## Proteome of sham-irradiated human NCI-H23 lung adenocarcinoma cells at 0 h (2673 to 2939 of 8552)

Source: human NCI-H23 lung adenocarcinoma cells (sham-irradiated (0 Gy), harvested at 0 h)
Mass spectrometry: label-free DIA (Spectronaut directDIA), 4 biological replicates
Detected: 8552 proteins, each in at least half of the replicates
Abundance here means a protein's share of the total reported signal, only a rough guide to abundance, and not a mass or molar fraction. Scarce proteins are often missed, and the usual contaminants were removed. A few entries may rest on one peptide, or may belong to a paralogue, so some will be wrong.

rank	gene_name	protein_name	abundance (ppm)	detected_in
2673	NOP9	Nucleolar protein 9	40	4/4
2674	PAK4	Serine/threonine-protein kinase PAK 4	40	4/4
2675	ABCF1	ATP-binding cassette sub-family F member 1	40	4/4
2676	METTL14	N(6)-adenosine-methyltransferase non-catalytic subunit METTL14	40	4/4
2677	UROD	Uroporphyrinogen decarboxylase	40	4/4
2678	MED23	Mediator of RNA polymerase II transcription subunit 23	40	4/4
2679	DIP2A	Disco-interacting protein 2 homolog A	39	4/4
2680	TSTD1	Thiosulfate:glutathione sulfurtransferase	39	4/4
2681	NANS	N-acetylneuraminate-9-phosphate synthase	39	4/4
2682	SNF8	Vacuolar-sorting protein SNF8	39	4/4
2683	OSBP	Oxysterol-binding protein 1	39	4/4
2684	DNLZ	DNL-type zinc finger protein	39	4/4
2685	AKR7A2	Aflatoxin B1 aldehyde reductase member 2	39	4/4
2686	NDC80	Kinetochore protein NDC80 homolog	39	4/4
2687	WASH2P	WAS protein family homolog 2	39	4/4
2688	NUDCD2	NudC domain-containing protein 2	39	4/4
2689	SDCBP	Syntenin-1	39	4/4
2690	MED1	Mediator of RNA polymerase II transcription subunit 1	39	4/4
2691	RBM15	RNA-binding protein 15	39	4/4
2692	TMEM30A	Cell cycle control protein 50A	39	4/4
2693	NTMT1	N-terminal Xaa-Pro-Lys N-methyltransferase 1	39	4/4
2694	ORC3	Origin recognition complex subunit 3	39	4/4
2695	ACP1	Low molecular weight phosphotyrosine protein phosphatase	39	4/4
2696	CCNA2	Cyclin-A2	39	4/4
2697	VMP1	Vacuole membrane protein 1	39	4/4
2698	CDC42EP1	Cdc42 effector protein 1	39	4/4
2699	MFAP1	Microfibrillar-associated protein 1	39	4/4
2700	YIPF6	Protein YIPF6	39	4/4
2701	XPNPEP3	Xaa-Pro aminopeptidase 3	39	4/4
2702	PPIL1	Peptidyl-prolyl cis-trans isomerase-like 1	39	4/4
2703	AP3M1	AP-3 complex subunit mu-1	39	4/4
2704	CHEK1	Serine/threonine-protein kinase Chk1	39	4/4
2705	ELOC	Elongin-C	39	4/4
2706	PSMG1	Proteasome assembly chaperone 1	39	4/4
2707	JPT1	Jupiter microtubule associated homolog 1	39	4/4
2708	INTS8	Integrator complex subunit 8	39	4/4
2709	PRP4K	Serine/threonine-protein kinase PRP4 homolog	39	4/4
2710	SEH1L	Nucleoporin SEH1	39	4/4
2711	ECE1	Endothelin-converting enzyme 1	39	4/4
2712	ATP11A	Phospholipid-transporting ATPase	39	4/4
2713	KDELR2	ER lumen protein-retaining receptor 2	39	4/4
2714	ACAD8	Isobutyryl-CoA dehydrogenase, mitochondrial	39	4/4
2715	STX7	Syntaxin-7	39	4/4
2716	LSM14A	Protein LSM14 homolog A	39	4/4
2717	DCPS	m7GpppX diphosphatase	39	4/4
2718	MT-ND3	NADH-ubiquinone oxidoreductase chain 3	39	4/4
2719	MRPL40	Large ribosomal subunit protein mL40	39	4/4
2720	KHDC4	KH homology domain-containing protein 4	39	4/4
2721	GTF2B	Transcription initiation factor IIB	39	4/4
2722	DHX29	ATP-dependent RNA helicase DHX29	39	4/4
2723	HRAS	HRas proto-oncogene, GTPase	38	4/4
2724	ISOC1	Isochorismatase domain-containing protein 1	38	4/4
2725	ZRANB2	Zinc finger Ran-binding domain-containing protein 2	38	4/4
2726	GCDH	Glutaryl-CoA dehydrogenase, mitochondrial	38	4/4
2727	EDC3	Enhancer of mRNA-decapping protein 3	38	4/4
2728	SMDT1	Essential MCU regulator, mitochondrial	38	4/4
2729	PDC	Phosducin	38	3/4
2730	SREK1	Splicing regulatory glutamine/lysine-rich protein 1	38	4/4
2731	PUS7	Pseudouridylate synthase 7 homolog	38	4/4
2732	MMS19	MMS19 nucleotide excision repair protein homolog	38	4/4
2733	LYRM2	LYR motif-containing protein 2	38	4/4
2734	SHTN1	Shootin-1	38	4/4
2735	ACOX1	Peroxisomal acyl-coenzyme A oxidase 1	38	4/4
2736	FAHD1	Oxaloacetate tautomerase FAHD1, mitochondrial	38	4/4
2737	MAPRE3	Microtubule-associated protein RP/EB family member 3	38	4/4
2738	MED24	Mediator of RNA polymerase II transcription subunit 24	38	4/4
2739	PLPBP	Pyridoxal phosphate homeostasis protein	38	4/4
2740	PCCB	Propionyl-CoA carboxylase beta chain, mitochondrial	38	4/4
2741	NSA2	Ribosome biogenesis protein NSA2 homolog	38	4/4
2742	PAPSS1	Bifunctional 3'-phosphoadenosine 5'-phosphosulfate synthase 1	38	4/4
2743	UBE2C	Ubiquitin-conjugating enzyme E2 C	38	4/4
2744	TMEM164	Transmembrane protein 164	38	4/4
2745	CIT	Citron Rho-interacting kinase	38	4/4
2746	DES	Desmin	38	4/4
2747	CTBP2	C-terminal-binding protein 2	38	4/4
2748	HUWE1	E3 ubiquitin-protein ligase HUWE1	38	4/4
2749	AFDN	Afadin	38	4/4
2750	SEC24A	Protein transport protein Sec24A	38	4/4
2751	GTPBP3	5-taurinomethyluridine-[tRNA] synthase subunit GTPB3, mitochondrial	38	4/4
2752	POLG2	DNA polymerase subunit gamma-2	38	4/4
2753	CLASP2	Cytoplasmic linker associated protein 2	38	4/4
2754	FLYWCH2	FLYWCH family member 2	38	4/4
2755	AP1S1	AP-1 complex subunit sigma-1A	38	4/4
2756	MICB	MHC class I polypeptide-related sequence B	38	4/4
2757	FAM120A	Constitutive coactivator of PPAR-gamma-like protein 1	38	4/4
2758	UCK2	Uridine-cytidine kinase 2	38	4/4
2759	MBD3	Methyl-CpG-binding domain protein 3	38	4/4
2760	CHMP3	Charged multivesicular body protein 3	38	4/4
2761	PFDN5	Prefoldin subunit 5	38	4/4
2762	ANTXR1	Anthrax toxin receptor 1	38	4/4
2763	DYNLT1	Dynein light chain Tctex-type 1	37	4/4
2764	ZMYM2	Zinc finger MYM-type protein 2	37	4/4
2765	SNX1	Sorting nexin-1	37	4/4
2766	TUBGCP3	Gamma-tubulin complex component 3	37	4/4
2767	AMFR	E3 ubiquitin-protein ligase AMFR	37	4/4
2768	MED4	Mediator of RNA polymerase II transcription subunit 4	37	4/4
2769	MT-ND6	NADH-ubiquinone oxidoreductase chain 6	37	4/4
2770	RPRD1A	Regulation of nuclear pre-mRNA domain-containing protein 1A	37	4/4
2771	XPO7	Exportin-7	37	4/4
2772	CD59	CD59 glycoprotein	37	4/4
2773	FAM53C	Protein FAM53C	37	4/4
2774	CNN3	Calponin-3	37	4/4
2775	PRPF38A	Pre-mRNA-splicing factor 38A	37	4/4
2776	CDC16	Cell division cycle protein 16 homolog	37	4/4
2777	UXS1	UDP-glucuronic acid decarboxylase 1	37	4/4
2778	CDKN2AIPNL	CDKN2AIP N-terminal-like protein	37	4/4
2779	MTO1	5-taurinomethyluridine-[tRNA] synthase subunit MTO1, mitochondrial	37	4/4
2780	INTS1	Integrator complex subunit 1	37	4/4
2781	MRPL16	Large ribosomal subunit protein uL16m	37	4/4
2782	NOVA1	RNA-binding protein Nova-1	37	4/4
2783	KNSTRN	Small kinetochore-associated protein	37	4/4
2784	ITCH	E3 ubiquitin-protein ligase Itchy homolog	37	4/4
2785	RSL24D1	Probable ribosome biogenesis protein RLP24	37	4/4
2786	TMEM147	BOS complex subunit TMEM147	37	4/4
2787	RRP36	Ribosomal RNA processing protein 36 homolog	37	4/4
2788	PUM3	Pumilio homolog 3	37	4/4
2789	KPNA3	Importin subunit alpha-4	37	4/4
2790	ECHDC1	Ethylmalonyl-CoA decarboxylase	37	4/4
2791	PRKAR1A	cAMP-dependent protein kinase type I-alpha regulatory subunit	37	4/4
2792	SLC2A1	Solute carrier family 2, facilitated glucose transporter member 1	37	4/4
2793	PIP4K2A	Phosphatidylinositol 5-phosphate 4-kinase type-2 alpha	37	4/4
2794	CDCP1	CUB domain-containing protein 1	37	4/4
2795	ATP6V0A2	V-type proton ATPase 116 kDa subunit a 2	37	4/4
2796	TEAD1	Transcriptional enhancer factor TEF-1	37	4/4
2797	TOX4	TOX high mobility group box family member 4	37	4/4
2798	TGIF1	Homeobox protein TGIF1	37	4/4
2799	PSMG2	Proteasome assembly chaperone 2	37	4/4
2800	HMOX2	Heme oxygenase 2	37	4/4
2801	GPAT3	Glycerol-3-phosphate acyltransferase 3	37	4/4
2802	MTRF1L	Peptide chain release factor 1-like, mitochondrial	37	4/4
2803	CSNK1G1	Casein kinase I isoform gamma-1	37	4/4
2804	RNF114	E3 ubiquitin-protein ligase RNF114	37	4/4
2805	PHYH	Phytanoyl-CoA dioxygenase, peroxisomal	37	4/4
2806	ZPR1	Zinc finger protein ZPR1	37	4/4
2807	USP8	Ubiquitin carboxyl-terminal hydrolase 8	37	4/4
2808	POMK	Protein O-mannose kinase	37	4/4
2809	DNAJC17	DnaJ homolog subfamily C member 17	37	4/4
2810	MRPS12	Small ribosomal subunit protein uS12m	37	4/4
2811	GNL1	Guanine nucleotide-binding protein-like 1	37	4/4
2812	CBX3	Chromobox protein homolog 3	36	4/4
2813	TMED3	Transmembrane emp24 domain-containing protein 3	36	4/4
2814	RBM33	RNA-binding protein 33	36	4/4
2815	HTATSF1	17S U2 SnRNP complex component HTATSF1	36	4/4
2816	SLC4A1AP	Kanadaptin	36	4/4
2817	CTR9	RNA polymerase-associated protein CTR9 homolog	36	4/4
2818	AAMP	Angio-associated migratory cell protein	36	4/4
2819	TRIP11	Thyroid receptor-interacting protein 11	36	4/4
2820	NME1	Nucleoside diphosphate kinase A	36	4/4
2821	RPRD2	Regulation of nuclear pre-mRNA domain-containing protein 2	36	4/4
2822	GAA	Lysosomal alpha-glucosidase	36	4/4
2823	PSMF1	Proteasome inhibitor PI31 subunit	36	4/4
2824	MYO5A	Unconventional myosin-Va	36	4/4
2825	GGH	Gamma-glutamyl hydrolase	36	4/4
2826	WASHC2A	WASH complex subunit 2A	36	4/4
2827	MAT2B	Methionine adenosyltransferase 2 subunit beta	36	4/4
2828	DBI	Acyl-CoA-binding protein	36	4/4
2829	FARS2	Phenylalanine--tRNA ligase, mitochondrial	36	4/4
2830	PPP6C	Serine/threonine-protein phosphatase 6 catalytic subunit	36	4/4
2831	OSGEPL1	tRNA N6-adenosine threonylcarbamoyltransferase, mitochondrial	36	4/4
2832	PREB	Guanine nucleotide-exchange factor SEC12	36	4/4
2833	MTG1	Mitochondrial ribosome-associated GTPase 1	36	4/4
2834	KIAA0319L	Dyslexia-associated protein KIAA0319-like protein	36	4/4
2835	YJU2	Splicing factor YJU2	36	4/4
2836	SCD	Stearoyl-CoA desaturase	36	4/4
2837	CCZ1B/CCZ1	Vacuolar fusion protein CCZ1 homolog B	36	4/4
2838	NUP35	Nucleoporin NUP35	36	4/4
2839	GADD45GIP1	Large ribosomal subunit protein mL64	36	4/4
2840	HEXIM2	Protein HEXIM2	36	4/4
2841	FBXL18	F-box/LRR-repeat protein 18	36	4/4
2842	TLK1	Serine/threonine-protein kinase tousled-like 1	36	4/4
2843	TAX1BP3	Tax1-binding protein 3	36	4/4
2844	UBA6	Ubiquitin-like modifier-activating enzyme 6	36	4/4
2845	SPAG9	C-Jun-amino-terminal kinase-interacting protein 4	36	4/4
2846	TES	Testin	36	4/4
2847	NME3	Nucleoside diphosphate kinase 3	36	4/4
2848	CDC23	Cell division cycle protein 23 homolog	36	4/4
2849	SUGP1	SURP and G-patch domain-containing protein 1	36	4/4
2850	PET100	Protein PET100 homolog, mitochondrial	36	4/4
2851	FAM136A	Protein FAM136A	36	4/4
2852	TIMM23	Mitochondrial import inner membrane translocase subunit Tim23	36	4/4
2853	IMPA1	Inositol monophosphatase 1	36	4/4
2854	GLA	Alpha-galactosidase A	36	4/4
2855	TK1	Thymidine kinase, cytosolic	35	4/4
2856	SVIP	Small VCP/p97-interacting protein	35	4/4
2857	EIF3M	Eukaryotic translation initiation factor 3 subunit M	35	4/4
2858	TBC1D22B	TBC1 domain family member 22B	35	4/4
2859	PRIM1	DNA primase small subunit	35	4/4
2860	GPHN	Gephyrin	35	4/4
2861	RAB27A	Ras-related protein Rab-27A	35	4/4
2862	GSTM2	Glutathione S-transferase Mu 2	35	4/4
2863	CCDC12	Coiled-coil domain-containing protein 12	35	4/4
2864	MPST	3-mercaptopyruvate sulfurtransferase	35	4/4
2865	IMP3	U3 small nucleolar ribonucleoprotein protein IMP3	35	4/4
2866	NFIC	Nuclear factor 1 C-type	35	4/4
2867	LIFR	Leukemia inhibitory factor receptor	35	4/4
2868	INTS10	Integrator complex subunit 10	35	4/4
2869	AP1S3	AP-1 complex subunit sigma-3	35	4/4
2870	NDUFB8	NADH dehydrogenase [ubiquinone] 1 beta subcomplex subunit 8, mitochondrial	35	4/4
2871	ACTN2	Alpha-actinin-2	35	4/4
2872	TWF1	Twinfilin-1	35	4/4
2873	TJP1	Tight junction protein 1	35	4/4
2874	SEC62	Translocation protein SEC62	35	4/4
2875	EIF2B1	Translation initiation factor eIF2B subunit alpha	35	4/4
2876	MRPS35	Small ribosomal subunit protein mS35	35	4/4
2877	TIMM10B	Mitochondrial import inner membrane translocase subunit Tim10 B	35	4/4
2878	ATP6V1H	V-type proton ATPase subunit H	35	4/4
2879	C19orf25	UPF0449 protein C19orf25	35	4/4
2880	HGH1	Protein HGH1 homolog	35	4/4
2881	SOAT1	Sterol O-acyltransferase 1	35	4/4
2882	TRUB2	Pseudouridylate synthase TRUB2, mitochondrial	35	4/4
2883	RNF214	RING finger protein 214	35	4/4
2884	RANBP3	Ran-binding protein 3	35	4/4
2885	PEMT	Phosphatidylethanolamine N-methyltransferase	35	4/4
2886	ASPH	Aspartyl/asparaginyl beta-hydroxylase	35	4/4
2887	TLCD1	TLC domain-containing protein 1	35	4/4
2888	TMEM63B	Mechanosensitive cation channel TMEM63B	35	4/4
2889	FMNL3	Formin-like protein 3	35	4/4
2890	SMIM20	Small integral membrane protein 20	35	4/4
2891	KCT2	Keratinocyte-associated transmembrane protein 2	35	4/4
2892	KIF5A	Kinesin-like protein	35	4/4
2893	BCCIP	BRCA2 and CDKN1A-interacting protein	35	4/4
2894	MAP1S	Microtubule-associated protein 1S	35	4/4
2895	MAPK3	Mitogen-activated protein kinase 3	35	4/4
2896	MCMBP	Mini-chromosome maintenance complex-binding protein	35	4/4
2897	NELFCD	Negative elongation factor C/D	35	4/4
2898	ARFGAP1	ADP-ribosylation factor GTPase-activating protein 1	35	4/4
2899	INTS5	Integrator complex subunit 5	35	4/4
2900	ZC3H13	Zinc finger CCCH domain-containing protein 13	35	4/4
2901	INCENP	Inner centromere protein	35	4/4
2902	PRRC1	Protein PRRC1	35	4/4
2903	HAT1	Histone acetyltransferase type B catalytic subunit	35	4/4
2904	GSTZ1	maleylacetoacetate isomerase	35	4/4
2905	PGM3	Phosphoacetylglucosamine mutase	34	4/4
2906	PSEN1	Presenilin-1	34	4/4
2907	MICU1	Calcium uptake protein 1, mitochondrial	34	4/4
2908	AGPAT2	1-acyl-sn-glycerol-3-phosphate acyltransferase beta	34	4/4
2909	PSMD7	26S proteasome non-ATPase regulatory subunit 7	34	4/4
2910	MTOR	Serine/threonine-protein kinase mTOR	34	4/4
2911	CCNB2	G2/mitotic-specific cyclin-B2	34	4/4
2912	SLC25A17	Peroxisomal membrane protein PMP34	34	4/4
2913	RAB6B	RAB6B, member RAS oncogene family	34	4/4
2914	GNL3L	Guanine nucleotide-binding protein-like 3-like protein	34	4/4
2915	UNC45A	Protein unc-45 homolog A	34	4/4
2916	CUTA	Protein CutA	34	4/4
2917	HPCAL1	Hippocalcin-like protein 1	34	4/4
2918	RAB6D	Ras-related protein Rab-6D	34	4/4
2919	BRD2	Bromodomain-containing protein 2	34	4/4
2920	EXOC5	Exocyst complex component 5	34	4/4
2921	OCLN	Occludin	34	4/4
2922	ROCK1	Rho-associated protein kinase 1	34	4/4
2923	TMOD3	Tropomodulin-3	34	4/4
2924	ACE	Angiotensin-converting enzyme	34	3/4
2925	LYRM4	LYR motif-containing protein 4	34	4/4
2926	STXBP2	Syntaxin-binding protein 2	34	4/4
2927	ARHGEF1	Rho guanine nucleotide exchange factor 1	34	4/4
2928	RBIS	Ribosomal biogenesis factor	34	4/4
2929	ASCC2	Activating signal cointegrator 1 complex subunit 2	34	4/4
2930	EOGT	EGF domain-specific O-linked N-acetylglucosamine transferase	34	4/4
2931	PAPOLA	Poly(A) polymerase alpha	34	4/4
2932	GNAO1	Guanine nucleotide-binding protein G(o) subunit alpha	34	4/4
2933	DOCK5	Dedicator of cytokinesis protein 5	34	4/4
2934	CAV2	Caveolin-2	34	4/4
2935	A0A2R8Y3M9	Complement factor I	34	4/4
2936	NXF1	Nuclear RNA export factor 1	34	4/4
2937	CPSF2	Cleavage and polyadenylation specificity factor subunit 2	34	4/4
2938	NSUN4	5-cytosine rRNA methyltransferase NSUN4	34	4/4
2939	HMGA2	High mobility group protein HMGI-C	34	4/4